== hint2 (Hint2 protein) in Danio rerio ==

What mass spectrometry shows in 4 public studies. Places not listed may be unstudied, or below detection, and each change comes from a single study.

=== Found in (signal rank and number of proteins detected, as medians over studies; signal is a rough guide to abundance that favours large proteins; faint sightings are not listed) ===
ventricle: #1300 of 5000 (1 study)
atrium: #1700 of 5300 (1 study)
liver: #2500 of 5200 (1 study)
PAC2 cells: #3100 of 6400 (1 study)
larval trunk: #3700 of 5700 (1 study)

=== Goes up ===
day 14 (stationary phase) vs day 8 (exponential phase) [zebrafish PAC2 embryonic cell line cultured cells]: 1.6× (n=4)
day 28 (late stationary phase) vs day 4 (early exponential phase) [zebrafish PAC2 embryonic cell line cultured cells]: 2.1× (n=3)